Proteome of undifferentiated wild-type human SH-SY5Y neuroblastoma cells (rows 1–336 of 8419)

SH-SY5Y is a human neuroblastoma cell line that is widely used as a model of neurons because it can be driven to take on neuron-like features. Here, wild-type cells grown without differentiation were lysed whole and measured by label-free data-independent mass spectrometry. They served as the reference line in a study of ANO10 (anoctamin 10), a gene whose loss causes a recessive form of cerebellar ataxia.

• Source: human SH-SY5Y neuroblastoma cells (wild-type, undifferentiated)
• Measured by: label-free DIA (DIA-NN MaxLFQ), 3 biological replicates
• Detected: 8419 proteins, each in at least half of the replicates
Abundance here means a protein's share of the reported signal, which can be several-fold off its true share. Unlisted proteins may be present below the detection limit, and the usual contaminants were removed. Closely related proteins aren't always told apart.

Symbol	Name	Amount (%)
VIM	Vimentin	6.4
H4C1	Histone H4	4.7
ANXA2	Annexin A2	1.7
HSPA8	Heat shock cognate 71 kDa protein	1.2
PKM	Pyruvate kinase PKM	0.95
LMNA	Prelamin-A/C	0.85
TUBB	Tubulin beta chain	0.75
ENO1	Alpha-enolase	0.7
YWHAZ	14-3-3 protein zeta/delta	0.61
H1-5	Histone H1.5	0.53
PPIB	Peptidyl-prolyl cis-trans isomerase B	0.49
FLNA	Filamin-A	0.47
PPIA	Peptidyl-prolyl cis-trans isomerase A	0.46
LGALS1	Galectin-1	0.45
RPL22	Large ribosomal subunit protein eL22	0.45
CFL1	Cofilin-1	0.43
HNRNPA2B1	Heterogeneous nuclear ribonucleoproteins A2/B1	0.39
TAGLN	Transgelin	0.38
EEF2	Elongation factor 2	0.37
TPM1	Tropomyosin alpha-1 chain	0.37
MDH2	Malate dehydrogenase, mitochondrial	0.34
RPS8	Small ribosomal subunit protein eS8	0.34
TPI1	Triosephosphate isomerase	0.33
CALD1	Caldesmon	0.33
YWHAG	14-3-3 protein gamma	0.33
HSPA5	Endoplasmic reticulum chaperone BiP	0.33
RPS9	Small ribosomal subunit protein uS4	0.32
NPM1	Nucleophosmin	0.31
ALDOA	Fructose-bisphosphate aldolase A	0.3
HSPD1	60 kDa heat shock protein, mitochondrial	0.29
RPS3A	Small ribosomal subunit protein eS1	0.29
HSP90B1	Endoplasmin	0.28
RPS18	Small ribosomal subunit protein uS13	0.27
HNRNPU	Heterogeneous nuclear ribonucleoprotein U	0.27
LDHA	L-lactate dehydrogenase A chain	0.27
FSCN1	Fascin	0.27
RPS3	Small ribosomal subunit protein uS3	0.26
RPL12	Large ribosomal subunit protein uL11	0.26
HSP90AA1	Heat shock protein HSP 90-alpha	0.26
HNRNPA1	Heterogeneous nuclear ribonucleoprotein A1	0.26
RPL6	Large ribosomal subunit protein eL6	0.24
RPL27A	Large ribosomal subunit protein uL15	0.24
RACK1	Small ribosomal subunit protein RACK1	0.24
RPL8	Large ribosomal subunit protein uL2	0.24
NCL	Nucleolin	0.23
HSP90AB1	Heat shock protein HSP 90-beta	0.23
TUBB4B	Tubulin beta-4B chain	0.23
RPL23	Large ribosomal subunit protein uL14	0.22
PRDX6	Peroxiredoxin-6	0.22
GAPDH	Glyceraldehyde-3-phosphate dehydrogenase	0.22
RPS15A	Small ribosomal subunit protein uS8	0.22
ACTN1	Alpha-actinin-1	0.22
HNRNPK	Heterogeneous nuclear ribonucleoprotein K	0.21
MYH9	Myosin-9	0.21
HNRNPC	Heterogeneous nuclear ribonucleoproteins C1/C2	0.21
RPL27	Large ribosomal subunit protein eL27	0.21
ANXA5	Annexin A5	0.21
RPL11	Large ribosomal subunit protein uL5	0.21
CTHRC1	Collagen triple helix repeat-containing protein 1	0.2
RPL17	Large ribosomal subunit protein uL22	0.2
RPS6	Small ribosomal subunit protein eS6	0.2
ATP5F1A	ATP synthase F(1) complex subunit alpha, mitochondrial	0.2
RPL35A	Large ribosomal subunit protein eL33	0.19
PGK1	Phosphoglycerate kinase 1	0.19
RPL7A	Large ribosomal subunit protein eL8	0.19
RPL31	Large ribosomal subunit protein eL31	0.19
GSTP1	Glutathione S-transferase P	0.19
RPS14	Small ribosomal subunit protein uS11	0.18
RAN	GTP-binding nuclear protein Ran	0.18
RPL7	Large ribosomal subunit protein uL30	0.18
HNRNPA3	Heterogeneous nuclear ribonucleoprotein A3	0.18
PDIA3	Protein disulfide-isomerase A3	0.17
RPL19	Large ribosomal subunit protein eL19	0.17
TPM2	Tropomyosin beta chain	0.17
YWHAB	14-3-3 protein beta/alpha	0.17
MAP4K5	Mitogen-activated protein kinase kinase kinase kinase 5	0.17
EIF5A	Eukaryotic translation initiation factor 5A-1	0.16
AHNAK	Neuroblast differentiation-associated protein AHNAK	0.16
RPS16	Small ribosomal subunit protein uS9	0.16
PDIA4	Protein disulfide-isomerase A4	0.15
LDHB	L-lactate dehydrogenase B chain	0.15
RPL13	Large ribosomal subunit protein eL13	0.15
S100A6	Protein S100-A6	0.15
RPL14	Large ribosomal subunit protein eL14	0.15
VCL	Vinculin	0.15
LRRC59	Leucine-rich repeat-containing protein 59	0.15
RPS25	Small ribosomal subunit protein eS25	0.15
RPL4	Large ribosomal subunit protein uL4	0.15
ARHGDIA	Rho GDP-dissociation inhibitor 1	0.14
RPS23	Small ribosomal subunit protein uS12	0.14
RPS15	Small ribosomal subunit protein uS19	0.14
GSTO1	Glutathione S-transferase omega-1	0.14
EIF4A1	Eukaryotic initiation factor 4A-I	0.14
PDIA6	Protein disulfide-isomerase A6	0.14
TAGLN2	Transgelin-2	0.14
ACTN4	Alpha-actinin-4	0.14
NAA15	N-alpha-acetyltransferase 15, NatA auxiliary subunit	0.14
RPL36	Large ribosomal subunit protein eL36	0.14
RPS21	Small ribosomal subunit protein eS21	0.14
PCBP2	Poly(rC)-binding protein 2	0.13
ATP5F1B	ATP synthase F(1) complex subunit beta, mitochondrial	0.13
RPS4X	Small ribosomal subunit protein eS4, X isoform	0.13
RPS2	Small ribosomal subunit protein uS5	0.13
RPL3	Large ribosomal subunit protein uL3	0.13
DPYSL3	Dihydropyrimidinase-related protein 3	0.13
VCP	Transitional endoplasmic reticulum ATPase	0.13
GANAB	Neutral alpha-glucosidase AB	0.13
S100A11	Protein S100-A11	0.13
NCAPD2	Condensin complex subunit 1	0.12
CLTC	Clathrin heavy chain 1	0.12
ILF3	Interleukin enhancer-binding factor 3	0.12
RAB15	Ras-related protein Rab-15	0.12
PHB2	Prohibitin-2	0.12
RPS20	Small ribosomal subunit protein uS10	0.12
CLIC1	Chloride intracellular channel protein 1	0.12
P4HB	Protein disulfide-isomerase	0.12
TPM3	Tropomyosin alpha-3 chain	0.12
LAMP1	Lysosome-associated membrane glycoprotein 1	0.12
ARPC4	Actin-related protein 2/3 complex subunit 4	0.12
HSPB1	Heat shock protein beta-1	0.12
RPL10	Large ribosomal subunit protein uL16	0.12
UCHL1	Ubiquitin carboxyl-terminal hydrolase isozyme L1	0.11
RPS11	Small ribosomal subunit protein uS17	0.11
HNRNPD	Heterogeneous nuclear ribonucleoprotein D0	0.11
ANXA1	Annexin A1	0.11
FLNC	Filamin-C	0.11
TKT	Transketolase	0.11
NT5E	5'-nucleotidase	0.11
RPL18	Large ribosomal subunit protein eL18	0.11
S100A10	Protein S100-A10	0.11
RPL28	Large ribosomal subunit protein eL28	0.11
YWHAE	14-3-3 protein epsilon	0.11
RPL23A	Large ribosomal subunit protein uL23	0.11
ANLN	Anillin	0.11
SUB1	Activated RNA polymerase II transcriptional coactivator p15	0.11
SND1	Staphylococcal nuclease domain-containing protein 1	0.11
RPS17	Small ribosomal subunit protein eS17	0.11
UBA1	Ubiquitin-like modifier-activating enzyme 1	0.11
RPL10A	Large ribosomal subunit protein uL1	0.1
CS	Citrate synthase, mitochondrial	0.1
MAP1B	Microtubule-associated protein 1B	0.1
ARPC5	Actin-related protein 2/3 complex subunit 5	0.1
RPS19	Small ribosomal subunit protein eS19	0.1
FARP1	FERM, ARHGEF and pleckstrin domain-containing protein 1	0.1
NONO	Non-POU domain-containing octamer-binding protein	0.1
SFPQ	Splicing factor, proline- and glutamine-rich	0.1
HNRNPM	Heterogeneous nuclear ribonucleoprotein M	0.1
CCT8	T-complex protein 1 subunit theta	0.1
RPS12	Small ribosomal subunit protein eS12	0.1
LMNB1	Lamin-B1	0.1
ARHGDIB	Rho GDP-dissociation inhibitor 2	0.1
PGD	6-phosphogluconate dehydrogenase, decarboxylating	0.1
FAU	Ubiquitin-like FUBI-ribosomal protein eS30 fusion protein	0.1
RPL5	Large ribosomal subunit protein uL18	0.099
ACTR2	Actin-related protein 2	0.099
ENAH	Protein enabled homolog	0.097
GALNT2	Polypeptide N-acetylgalactosaminyltransferase 2	0.097
RPL24	Large ribosomal subunit protein eL24	0.097
RPL34	Large ribosomal subunit protein eL34	0.096
CCT4	T-complex protein 1 subunit delta	0.096
PTGES3	Prostaglandin E synthase 3	0.095
RPS29	Small ribosomal subunit protein uS14	0.094
CCT2	T-complex protein 1 subunit beta	0.094
RHOA	Transforming protein RhoA	0.093
PEBP1	Phosphatidylethanolamine-binding protein 1	0.093
RPL15	Large ribosomal subunit protein eL15	0.093
AHCY	Adenosylhomocysteinase	0.093
TUFM	Elongation factor Tu, mitochondrial	0.092
CCT5	T-complex protein 1 subunit epsilon	0.092
HNRNPH1	Heterogeneous nuclear ribonucleoprotein H	0.092
RPL21	Large ribosomal subunit protein eL21	0.092
SAMM50	Sorting and assembly machinery component 50 homolog	0.09
SNRPD2	Small nuclear ribonucleoprotein Sm D2	0.089
SNRPD1	Small nuclear ribonucleoprotein Sm D1	0.089
SLC25A6	ADP/ATP translocase 3	0.089
RAB7A	Ras-related protein Rab-7a	0.089
ITGB1	Integrin beta-1	0.088
SSBP1	Single-stranded DNA-binding protein, mitochondrial	0.087
TPM4	Tropomyosin alpha-4 chain	0.087
GPI	Glucose-6-phosphate isomerase	0.086
PLEC	Plectin	0.086
NME2	Nucleoside diphosphate kinase B	0.086
KPNB1	Importin subunit beta-1	0.086
EEF1G	Elongation factor 1-gamma	0.086
WDR1	WD repeat-containing protein 1	0.086
STIP1	Stress-induced-phosphoprotein 1	0.086
DSTN	Destrin	0.086
PFN1	Profilin-1	0.085
VDAC1	Non-selective voltage-gated ion channel VDAC1	0.085
RPS13	Small ribosomal subunit protein uS15	0.085
PSMC1	26S proteasome regulatory subunit 4	0.084
SLC25A5	ADP/ATP translocase 2	0.084
G6PD	Glucose-6-phosphate 1-dehydrogenase	0.084
RPL35	Large ribosomal subunit protein uL29	0.083
HSPA9	Stress-70 protein, mitochondrial	0.082
RPS10	Small ribosomal subunit protein eS10	0.082
CALR	Calreticulin	0.081
ARPC1B	Actin-related protein 2/3 complex subunit 1B	0.081
EPHB4	Ephrin type-B receptor 4	0.081
SERPINH1	Serpin H1	0.081
YWHAQ	14-3-3 protein theta	0.081
ISOC1	Isochorismatase domain-containing protein 1	0.081
RPS27	Small ribosomal subunit protein eS27	0.08
TCP1	T-complex protein 1 subunit alpha	0.079
RPS7	Small ribosomal subunit protein eS7	0.079
COL3A1	Collagen alpha-1(III) chain	0.079
RPL29	Large ribosomal subunit protein eL29	0.079
RPS5	Small ribosomal subunit protein uS7	0.078
CCT3	T-complex protein 1 subunit gamma	0.078
CCT7	T-complex protein 1 subunit eta	0.078
SRSF7	Serine/arginine-rich splicing factor 7	0.077
MYL6	Myosin light polypeptide 6	0.077
CFL2	Cofilin-2	0.077
PCBP1	Poly(rC)-binding protein 1	0.076
SEPTIN2	Septin-2	0.076
CDC37	Hsp90 co-chaperone Cdc37	0.076
TMEM109	Voltage-gated monoatomic cation channel TMEM109	0.076
ARF4	ADP-ribosylation factor 4	0.076
DDX5	Probable ATP-dependent RNA helicase DDX5	0.076
RPL18A	Large ribosomal subunit protein eL20	0.076
ITGA3	Integrin alpha-3	0.076
DHX9	ATP-dependent RNA helicase A	0.075
FBL	rRNA 2'-O-methyltransferase fibrillarin	0.075
RTN4	Reticulon-4	0.074
UGP2	UTP--glucose-1-phosphate uridylyltransferase	0.073
SEPTIN7	Septin-7	0.073
FUS	RNA-binding protein FUS	0.073
CTTN	Src substrate cortactin	0.072
GPNMB	Transmembrane glycoprotein NMB	0.072
HDGF	Hepatoma-derived growth factor	0.072
NME1	Nucleoside diphosphate kinase A	0.071
PFKP	ATP-dependent 6-phosphofructokinase, platelet type	0.071
CCT6A	T-complex protein 1 subunit zeta	0.07
RANBP1	Ran-specific GTPase-activating protein	0.07
PRDX1	Peroxiredoxin-1	0.07
NQO1	NAD(P)H dehydrogenase [quinone] 1	0.07
RPS28	Small ribosomal subunit protein eS28	0.069
TUBB3	Tubulin beta-3 chain	0.069
CTSD	Cathepsin D	0.069
TALDO1	Transaldolase	0.068
AKR1B1	Aldo-keto reductase family 1 member B1	0.068
VDAC2	Non-selective voltage-gated ion channel VDAC2	0.068
ACOT7	Cytosolic acyl coenzyme A thioester hydrolase	0.068
PARK7	Parkinson disease protein 7	0.067
ACTR3	Actin-related protein 3	0.067
PPP1CB	Serine/threonine-protein phosphatase PP1-beta catalytic subunit	0.067
FASN	Fatty acid synthase	0.066
CACYBP	Calcyclin-binding protein	0.066
PRDX2	Peroxiredoxin-2	0.066
CANX	Calnexin	0.065
HMGB2	High mobility group protein B2	0.065
AHSA1	Activator of 90 kDa heat shock protein ATPase homolog 1	0.065
DDOST	Dolichyl-diphosphooligosaccharide--protein glycosyltransferase 48 kDa subunit	0.064
FLNB	Filamin-B	0.064
ATP2A2	Sarcoplasmic/endoplasmic reticulum calcium ATPase 2	0.063
COPA	Coatomer subunit alpha	0.063
HNRNPL	Heterogeneous nuclear ribonucleoprotein L	0.063
SNRPD3	Small nuclear ribonucleoprotein Sm D3	0.063
RARS1	Arginine--tRNA ligase, cytoplasmic	0.063
SERBP1	SERPINE1 mRNA-binding protein 1	0.062
PCNA	Proliferating cell nuclear antigen	0.062
RPS27A	Ubiquitin-ribosomal protein eS31 fusion protein	0.062
CAPZB	F-actin-capping protein subunit beta	0.062
PSMA2	Proteasome subunit alpha type-2	0.062
UBE2L3	Ubiquitin-conjugating enzyme E2 L3	0.062
RPL37A	Large ribosomal subunit protein eL43	0.061
MYH10	Myosin-10	0.061
ALDH7A1	Alpha-aminoadipic semialdehyde dehydrogenase	0.061
RUVBL2	RuvB-like 2	0.061
PSMB1	Proteasome subunit beta type-1	0.061
RPL9	Large ribosomal subunit protein uL6	0.061
MVP	Major vault protein	0.061
CKAP4	Cytoskeleton-associated protein 4	0.06
ATIC	Bifunctional purine biosynthesis protein ATIC	0.06
PSMC4	26S proteasome regulatory subunit 6B	0.06
PRMT1	Protein arginine N-methyltransferase 1	0.06
SRSF1	Serine/arginine-rich splicing factor 1	0.059
HNRNPF	Heterogeneous nuclear ribonucleoprotein F	0.059
HSPA4	Heat shock 70 kDa protein 4	0.058
ATP5PO	ATP synthase peripheral stalk subunit OSCP, mitochondrial	0.058
FEN1	Flap endonuclease 1	0.058
PLIN2	Perilipin-2	0.058
ANXA6	Annexin A6	0.058
RPL38	Large ribosomal subunit protein eL38	0.058
DBN1	Drebrin	0.058
NUDC	Nuclear migration protein nudC	0.058
ACLY	ATP-citrate synthase	0.057
PTBP2	Polypyrimidine tract-binding protein 2	0.057
PTBP1	Polypyrimidine tract-binding protein 1	0.057
SEPTIN11	Septin-11	0.057
GOT2	Aspartate aminotransferase, mitochondrial	0.056
CNN3	Calponin-3	0.056
TLN1	Talin-1	0.056
MDH1	Malate dehydrogenase, cytoplasmic	0.055
LRPPRC	Leucine-rich PPR motif-containing protein, mitochondrial	0.055
PPL	Periplakin	0.055
TMPO	Lamina-associated polypeptide 2, isoform alpha	0.055
GDI2	Rab GDP dissociation inhibitor beta	0.055
COTL1	Coactosin-like protein	0.054
TRIM28	Transcription intermediary factor 1-beta	0.054
RPL30	Large ribosomal subunit protein eL30	0.054
CORO1C	Coronin-1C	0.054
TMED10	Transmembrane emp24 domain-containing protein 10	0.053
RPS27L	Ribosomal protein eS27-like	0.053
RUVBL1	RuvB-like 1	0.053
PRDX3	Thioredoxin-dependent peroxide reductase, mitochondrial	0.053
ARPC3	Actin-related protein 2/3 complex subunit 3	0.053
SMC1A	Structural maintenance of chromosomes protein 1A	0.053
CD59	CD59 glycoprotein	0.052
PRKCSH	Glucosidase 2 subunit beta	0.052
RPL32	Large ribosomal subunit protein eL32	0.052
PHB1	Prohibitin 1	0.052
EIF3G	Eukaryotic translation initiation factor 3 subunit G	0.052
LAMP2	Lysosome-associated membrane glycoprotein 2	0.052
CAPN2	Calpain-2 catalytic subunit	0.052
SSRP1	FACT complex subunit SSRP1	0.052
PARP1	Poly [ADP-ribose] polymerase 1	0.052
MARCKS	Myristoylated alanine-rich C-kinase substrate	0.052
ZYX	Zyxin	0.052
SRSF3	Serine/arginine-rich splicing factor 3	0.052
TXNDC5	Thioredoxin domain-containing protein 5	0.051
SURF4	Surfeit locus protein 4	0.051
DPYSL2	Dihydropyrimidinase-related protein 2	0.051
GLS	Glutaminase kidney isoform, mitochondrial	0.05
GART	Trifunctional purine biosynthetic protein adenosine-3	0.05
EIF2S3	Eukaryotic translation initiation factor 2 subunit 3	0.05
RNF112	RING finger protein 112	0.05
CSE1L	Exportin-2	0.05
RPN1	Dolichyl-diphosphooligosaccharide--protein glycosyltransferase subunit 1	0.05
PDAP1	28 kDa heat- and acid-stable phosphoprotein	0.049
G3BP1	Ras GTPase-activating protein-binding protein 1	0.049
PAICS	Bifunctional phosphoribosylaminoimidazole carboxylase/phosphoribosylaminoimidazole succinocarboxamide synthetase	0.049
RPL13A	Large ribosomal subunit protein uL13	0.049
THY1	Thy-1 membrane glycoprotein	0.049
FDPS	Farnesyl pyrophosphate synthase	0.049
STK10	Serine/threonine-protein kinase 10	0.049

The intermediate filament protein vimentin ranks first, followed by histones, annexin A2 and the usual abundant glycolytic enzymes, chaperones and ribosomal proteins. The actin-binding proteins transgelin, caldesmon and tropomyosin also rank high, which fits the flat, substrate-adherent cells that this line contains alongside its neuroblast-like cells.